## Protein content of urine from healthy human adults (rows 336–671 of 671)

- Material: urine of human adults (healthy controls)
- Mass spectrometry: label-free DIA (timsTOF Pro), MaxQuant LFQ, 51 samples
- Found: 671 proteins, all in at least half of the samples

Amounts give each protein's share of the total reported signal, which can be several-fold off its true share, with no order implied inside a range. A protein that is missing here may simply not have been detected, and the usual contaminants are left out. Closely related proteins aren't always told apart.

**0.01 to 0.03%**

| gene name | protein name |
| --- | --- |
| A2M | Alpha-2-macroglobulin |
| ABHD14B | Putative protein-lysine deacylase ABHD14B |
| ACE2 | Angiotensin-converting enzyme 2 |
| ACTR2 | Actin-related protein 2 |
| ADGRF5 | Adhesion G protein-coupled receptor F5 |
| ADH5 | Alcohol dehydrogenase class-3 |
| AGRN | Agrin |
| AKR1A1 | Aldo-keto reductase family 1 member A1 |
| ALOX12 | Polyunsaturated fatty acid lipoxygenase ALOX12 |
| ANXA3 | Annexin A3 |
| ANXA4 | Annexin A4 |
| ANXA5 | Annexin A5 |
| ANXA7 | Annexin A7 |
| AOC1 | Diamine oxidase [copper-containing] |
| ATP1B1 | Sodium/potassium-transporting ATPase subunit beta-1 |
| ATP6AP2 | Renin receptor |
| ATP6V1A | V-type proton ATPase catalytic subunit A |
| BAIAP2 | BAR/IMD domain-containing adapter protein 2 |
| BLVRB | Flavin reductase (NADPH) |
| BST1 | ADP-ribosyl cyclase/cyclic ADP-ribose hydrolase 2 |
| C16orf89 | UPF0764 protein C16orf89 |
| C9 | Complement component C9 |
| CALB1 | Calbindin |
| CANT1 | Soluble calcium-activated nucleotidase 1 |
| CANX | Calnexin |
| CAP1 | Adenylyl cyclase-associated protein 1 |
| CAPN1 | Calpain-1 catalytic subunit |
| CAPZA1 | F-actin-capping protein subunit alpha-1 |
| CAPZB | F-actin-capping protein subunit beta |
| CCT3 | T-complex protein 1 subunit gamma |
| CD81 | CD81 antigen |
| CFD | Complement factor D |
| CFH | Complement factor H |
| CFHR1 | Complement factor H-related protein 1 |
| CHL1 | Neural cell adhesion molecule L1-like protein |
| CHMP2A | Charged multivesicular body protein 2a |
| CHMP4B | Charged multivesicular body protein 4b |
| CILP | Cartilage intermediate layer protein 1 |
| CKB | Creatine kinase B-type |
| CLCA4 | Calcium-activated chloride channel regulator 4 |
| CLEC4G | C-type lectin domain family 4 member G |
| CLIC1 | Chloride intracellular channel protein 1 |
| CLIC3 | Chloride intracellular channel protein 3 |
| CLTC | Clathrin heavy chain 1 |
| COMT | Catechol O-methyltransferase |
| CPM | Carboxypeptidase M |
| CRABP2 | Cellular retinoic acid-binding protein 2 |
| CRYL1 | Lambda-crystallin homolog |
| CTSZ | Cathepsin Z |
| DCHS1 | Protocadherin-16 |
| DNER | Delta and Notch-like epidermal growth factor-related receptor |
| DPT | Dermatopontin |
| DSG3 | Desmoglein-3 |
| DSTN | Destrin |
| ECM1 | Extracellular matrix protein 1 |
| EEF2 | Elongation factor 2 |
| EFEMP2 | EGF-containing fibulin-like extracellular matrix protein 2 |
| EHD1 | EH domain-containing protein 1 |
| EIF4A1 | Eukaryotic initiation factor 4A-I |
| ENPEP | Glutamyl aminopeptidase |
| EPHA7 | Ephrin type-A receptor 7 |
| EPHB2 | Ephrin type-B receptor 2 |
| EPHB4 | Ephrin type-B receptor 4 |
| EVPL | Envoplakin |
| FAM3B | Protein FAM3B |
| FASN | Fatty acid synthase |
| FAT4 | Protocadherin Fat 4 |
| FCGBP | IgGFc-binding protein |
| FGB | Fibrinogen beta chain |
| FGG | Fibrinogen gamma chain |
| FREM2 | FRAS1-related extracellular matrix protein 2 |
| GALNT18 | Polypeptide N-acetylgalactosaminyltransferase 18 |
| GAS6 | Growth arrest-specific protein 6 |
| GBA1 | Lysosomal acid glucosylceramidase |
| GBP6 | Guanylate-binding protein 6 |
| GDI2 | Rab GDP dissociation inhibitor beta |
| GLG1 | Golgi apparatus protein 1 |
| GLUL | Glutamine synthetase |
| GM2A | Ganglioside GM2 activator |
| GNAI2 | Guanine nucleotide-binding protein G(i) subunit alpha-2 |
| GNAI3 | Guanine nucleotide-binding protein G(i) subunit alpha-3 |
| GNB1 | Guanine nucleotide-binding protein G(I)/G(S)/G(T) subunit beta-1 |
| GOT1 | Aspartate aminotransferase, cytoplasmic |
| GPC1 | Glypican-1 |
| GPC4 | Glypican-4 |
| GPD1 | Glycerol-3-phosphate dehydrogenase [NAD(+)], cytoplasmic |
| GSTA1 | Glutathione S-transferase A1 |
| HEG1 | Protein HEG homolog 1 |
| HEXA | Beta-hexosaminidase subunit alpha |
| HLA-A | HLA class I histocompatibility antigen, A alpha chain |
| HPD | 4-hydroxyphenylpyruvate dioxygenase |
| HRG | Histidine-rich glycoprotein |
| HSP90AB1 | Heat shock protein HSP 90-beta |
| HSP90B1 | Endoplasmin |
| HSPA4 | Heat shock 70 kDa protein 4 |
| HSPD1 | 60 kDa heat shock protein, mitochondrial |
| ICAM1 | Intercellular adhesion molecule 1 |
| ICAM2 | Intercellular adhesion molecule 2 |
| IDH1 | Isocitrate dehydrogenase [NADP] cytoplasmic |
| IGFALS | Insulin-like growth factor-binding protein complex acid labile subunit |
| IGKV1-33 | Immunoglobulin kappa variable 1-33 |
| IL6ST | Interleukin-6 receptor subunit beta |
| IQGAP1 | Ras GTPase-activating-like protein IQGAP1 |
| ISLR | Immunoglobulin superfamily containing leucine-rich repeat protein |
| IST1 | IST1 homolog |
| ITIH1 | Inter-alpha-trypsin inhibitor heavy chain H1 |
| ITM2B | Integral membrane protein 2B |
| IVL | Involucrin |
| KIRREL1 | Kin of IRRE-like protein 1 |
| KLK13 | Kallikrein-13 |
| KRT18 | Keratin, type I cytoskeletal 18 |
| LAMC1 | Laminin subunit gamma-1 |
| LAMP2 | Lysosome-associated membrane glycoprotein 2 |
| LDHA | L-lactate dehydrogenase A chain |
| LMNA | Prelamin-A/C |
| LRRC19 | Leucine-rich repeat-containing protein 19 |
| LTBP2 | Latent-transforming growth factor beta-binding protein 2 |
| LYVE1 | Lymphatic vessel endothelial hyaluronic acid receptor 1 |
| LYZ | Lysozyme C |
| MAN2A1 | Alpha-mannosidase 2 |
| MAN2B2 | Epididymis-specific alpha-mannosidase |
| MANBA | Beta-mannosidase |
| MDH2 | Malate dehydrogenase, mitochondrial |
| MINPP1 | Multiple inositol polyphosphate phosphatase 1 |
| MPST | 3-mercaptopyruvate sulfurtransferase |
| MSLN | Mesothelin |
| MSN | Moesin |
| MYL6 | Myosin light polypeptide 6 |
| NAMPT | Nicotinamide phosphoribosyltransferase |
| NECTIN4 | Nectin-4 |
| NEU1 | Sialidase-1 |
| NIBAN2 | Protein Niban 2 |
| NIT2 | Omega-amidase NIT2 |
| NUCB1 | Nucleobindin-1 |
| OAF | Out at first protein homolog |
| P4HB | Protein disulfide-isomerase |
| PBLD | Phenazine biosynthesis-like domain-containing protein |
| PCBP1 | Poly(rC)-binding protein 1 |
| PCDH1 | Protocadherin-1 |
| PDCD6 | Programmed cell death protein 6 |
| PDIA3 | Protein disulfide-isomerase A3 |
| PDIA4 | Protein disulfide-isomerase A4 |
| PEBP4 | Phosphatidylethanolamine-binding protein 4 |
| PI16 | Peptidase inhibitor 16 |
| PLA2G15 | Lysosomal phospholipase A and acyltransferase |
| PLBD2 | Putative phospholipase B-like 2 |
| PLEC | Plectin |
| PLG | Plasminogen |
| PLS3 | Plastin-3 |
| PNP | Purine nucleoside phosphorylase |
| PPA1 | Inorganic pyrophosphatase |
| PPT1 | Palmitoyl-protein thioesterase 1 |
| PRDX1 | Peroxiredoxin-1 |
| PROM1 | Prominin-1 |
| PTPRG | Receptor-type tyrosine-protein phosphatase gamma |
| PTPRS | Receptor-type tyrosine-protein phosphatase S |
| RAB14 | Ras-related protein Rab-14 |
| RAB1B | Ras-related protein Rab-1B |
| RAB7A | Ras-related protein Rab-7a |
| RACK1 | Small ribosomal subunit protein RACK1 |
| RETN | Resistin |
| RNASET2 | Ribonuclease T2 |
| RNH1 | Ribonuclease inhibitor |
| RTN4RL2 | Reticulon-4 receptor-like 2 |
| S100A16 | Protein S100-A16 |
| SCEL | Sciellin |
| SELENBP1 | Methanethiol oxidase |
| SELL | L-selectin |
| SERPINA4 | Kallistatin |
| SERPINB1 | Leukocyte elastase inhibitor |
| SERPINB13 | Serpin B13 |
| SERPINB5 | Serpin B5 |
| SERPINF2 | Alpha-2-antiplasmin |
| SERPINI1 | Neuroserpin |
| SGSH | N-sulphoglucosamine sulphohydrolase |
| SH3BGRL3 | SH3 domain-binding glutamic acid-rich-like protein 3 |
| SHMT1 | Serine hydroxymethyltransferase, cytosolic |
| SIAE | Sialate O-acetylesterase |
| SIRPB1 | Signal-regulatory protein beta-1 |
| SLC12A1 | Solute carrier family 12 member 1 |
| SLC12A3 | Solute carrier family 12 member 3 |
| SLC2A5 | Solute carrier family 2, facilitated glucose transporter member 5 |
| SLC3A2 | Amino acid transporter heavy chain SLC3A2 |
| SLC5A12 | Sodium-coupled monocarboxylate transporter 2 |
| SORL1 | Sortilin-related receptor |
| SORT1 | Sortilin |
| STOM | Stomatin |
| THBD | Thrombomodulin |
| TKT | Transketolase |
| TNXB | Tenascin-X |
| TRHDE | Thyrotropin-releasing hormone-degrading ectoenzyme |
| TUBA4A | Tubulin alpha-4A chain |
| TWSG1 | Twisted gastrulation protein homolog 1 |
| UPK1A | Uroplakin-1a |
| VAT1 | Synaptic vesicle membrane protein VAT-1 homolog |
| VDAC2 | Non-selective voltage-gated ion channel VDAC2 |
| VNN1 | Pantetheinase |
| VPS4B | Vacuolar protein sorting-associated protein 4B |
| VTA1 | Vacuolar protein sorting-associated protein VTA1 homolog |
| WDR1 | WD repeat-containing protein 1 |
| XPNPEP2 | Xaa-Pro aminopeptidase 2 |
| YWHAB | 14-3-3 protein beta/alpha |
| YWHAQ | 14-3-3 protein theta |

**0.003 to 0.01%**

| symbol | name |
| --- | --- |
| ACAT1 | Acetyl-CoA acetyltransferase, mitochondrial |
| ACO1 | Cytoplasmic aconitate hydratase |
| ACTN1 | Alpha-actinin-1 |
| ACTR3 | Actin-related protein 3 |
| AHCY | Adenosylhomocysteinase |
| AKR7A2 | Aflatoxin B1 aldehyde reductase member 2 |
| AKR7A3 | Aldo-keto reductase family 7 member A3 |
| ALDH1L1 | Cytosolic 10-formyltetrahydrofolate dehydrogenase |
| ALDH2 | Aldehyde dehydrogenase, mitochondrial |
| ANTXR1 | Anthrax toxin receptor 1 |
| ANXA6 | Annexin A6 |
| ARG1 | Arginase-1 |
| ASGR2 | Asialoglycoprotein receptor 2 |
| ATP1A1 | Sodium/potassium-transporting ATPase subunit alpha-1 |
| ATP6AP1 | V-type proton ATPase subunit S1 |
| ATP6V1E1 | V-type proton ATPase subunit E 1 |
| B3GNT2 | N-acetyllactosaminide beta-1,3-N-acetylglucosaminyltransferase 2 |
| B4GALT1 | Beta-1,4-galactosyltransferase 1 |
| BBOX1 | Gamma-butyrobetaine dioxygenase |
| BLMH | Bleomycin hydrolase |
| C1R | Complement C1r subcomponent |
| CA1 | Carbonic anhydrase 1 |
| CA2 | Carbonic anhydrase 2 |
| CAB39 | Calcium-binding protein 39 |
| CACNA2D1 | Voltage-dependent calcium channel subunit alpha-2/delta-1 |
| CAPZA2 | F-actin-capping protein subunit alpha-2 |
| CAT | Catalase |
| CCT2 | T-complex protein 1 subunit beta |
| CD300E | CMRF35-like molecule 2 |
| CETP | Cholesteryl ester transfer protein |
| CLEC7A | C-type lectin domain family 7 member A |
| CLN5 | Bis(monoacylglycero)phosphate synthase CLN5 |
| CNP | 2',3'-cyclic-nucleotide 3'-phosphodiesterase |
| COL12A1 | Collagen alpha-1(XII) chain |
| COL1A2 | Collagen alpha-2(I) chain |
| CPNE3 | Copine-3 |
| CR1 | Complement receptor type 1 |
| CRYM | Ketimine reductase mu-crystallin |
| CRYZ | Quinone oxidoreductase |
| CTTN | Src substrate cortactin |
| DBNL | Drebrin-like protein |
| DDAH1 | N(G),N(G)-dimethylarginine dimethylaminohydrolase 1 |
| DDC | Aromatic-L-amino-acid decarboxylase |
| DMBT1 | Scavenger receptor cysteine-rich domain-containing protein DMBT1 |
| DSG2 | Desmoglein-2 |
| EEF1G | Elongation factor 1-gamma |
| EHD4 | EH domain-containing protein 4 |
| EPHB3 | Ephrin type-B receptor 3 |
| EPS8 | Epidermal growth factor receptor kinase substrate 8 |
| EPS8L2 | Epidermal growth factor receptor kinase substrate 8-like protein 2 |
| F11 | Coagulation factor XI |
| F12 | Coagulation factor XII |
| FLRT2 | Leucine-rich repeat transmembrane protein FLRT2 |
| FTCD | Formimidoyltransferase-cyclodeaminase |
| FUCA2 | Plasma alpha-L-fucosidase |
| GALNS | N-acetylgalactosamine-6-sulfatase |
| GANAB | Neutral alpha-glucosidase AB |
| GGACT | Gamma-glutamylaminecyclotransferase |
| GINM1 | Glycoprotein integral membrane protein 1 |
| GNAS | Guanine nucleotide-binding protein G(s) subunit alpha isoforms short |
| GOT2 | Aspartate aminotransferase, mitochondrial |
| GPR180 | Integral membrane protein GPR180 |
| HLA-C | HLA class I histocompatibility antigen, C alpha chain |
| HMCN2 | Hemicentin-2 |
| HSPA9 | Stress-70 protein, mitochondrial |
| IDH2 | Isocitrate dehydrogenase [NADP], mitochondrial |
| IGF2R | Cation-independent mannose-6-phosphate receptor |
| IGHV1-18 | Immunoglobulin heavy variable 1-18 |
| IGHV1-3 | Immunoglobulin heavy variable 1-3 |
| IGKV1-27 | Immunoglobulin kappa variable 1-27 |
| IGKV2D-40 | Immunoglobulin kappa variable 2D-40 |
| IGKV3-15 | Immunoglobulin kappa variable 3-15 |
| ITFG1 | T-cell immunomodulatory protein |
| ITIH2 | Inter-alpha-trypsin inhibitor heavy chain H2 |
| JAM3 | Junctional adhesion molecule C |
| KHK | Ketohexokinase |
| KIF12 | Kinesin-like protein KIF12 |
| KL | Klotho |
| L1CAM | Neural cell adhesion molecule L1 |
| LAMB1 | Laminin subunit beta-1 |
| LAMB2 | Laminin subunit beta-2 |
| LCP1 | Plastin-2 |
| LILRA5 | Leukocyte immunoglobulin-like receptor subfamily A member 5 |
| LRRC15 | Leucine-rich repeat-containing protein 15 |
| MTHFD1 | C-1-tetrahydrofolate synthase, cytoplasmic |
| MVP | Major vault protein |
| MYH14 | Myosin-14 |
| MYLK | Myosin light chain kinase, smooth muscle |
| MYO1C | Unconventional myosin-Ic |
| MYO6 | Unconventional myosin-VI |
| MZB1 | Marginal zone B- and B1-cell-specific protein |
| NCR3LG1 | Natural cytotoxicity triggering receptor 3 ligand 1 |
| NHERF1 | Na(+)/H(+) exchange regulatory cofactor NHE-RF1 |
| NPEPPS | Puromycin-sensitive aminopeptidase |
| NPR3 | Atrial natriuretic peptide receptor 3 |
| PAM | Peptidyl-glycine alpha-amidating monooxygenase |
| PAPPA2 | Pappalysin-2 |
| PCDH12 | Protocadherin-12 |
| PCDHA3 | Protocadherin alpha-3 |
| PCK1 | Phosphoenolpyruvate carboxykinase, cytosolic [GTP] |
| PCYOX1 | Prenylcysteine oxidase 1 |
| PDGFRB | Platelet-derived growth factor receptor beta |
| PDIA6 | Protein disulfide-isomerase A6 |
| PDZK1 | Na(+)/H(+) exchange regulatory cofactor NHE-RF3 |
| PFKL | ATP-dependent 6-phosphofructokinase, liver type |
| PGM1 | Phosphoglucomutase-1 |
| PGM2 | Phosphopentomutase |
| PLAUR | Urokinase plasminogen activator surface receptor |
| PLXDC2 | Plexin domain-containing protein 2 |
| PLXNB2 | Plexin-B2 |
| PRKCSH | Glucosidase 2 subunit beta |
| PTGR1 | Prostaglandin reductase 1 |
| RAB10 | Ras-related protein Rab-10 |
| RAB2A | Ras-related protein Rab-2A |
| SDF4 | 45 kDa calcium-binding protein |
| SDK1 | Protein sidekick-1 |
| SFN | 14-3-3 protein sigma |
| SIRPB2 | Signal-regulatory protein beta-2 |
| SPINT1 | Kunitz-type protease inhibitor 1 |
| ST13 | Hsc70-interacting protein |
| SULT2B1 | Sulfotransferase 2B1 |
| TKFC | Triokinase/FMN cyclase |
| TNC | Tenascin |
| TPT1 | Translationally-controlled tumor protein |
| TSG101 | Tumor susceptibility gene 101 protein |
| TTR | TTHY_HUMANv88 Transthyretinv88 |
| TUBB2B | Tubulin beta-2B chain |
| TUFM | Elongation factor Tu, mitochondrial |
| UEVLD | Ubiquitin-conjugating enzyme E2 variant 3 |
| UPK2 | Uroplakin-2 |
| VCP | Transitional endoplasmic reticulum ATPase |
| VPS28 | Vacuolar protein sorting-associated protein 28 homolog |
| YWHAG | 14-3-3 protein gamma |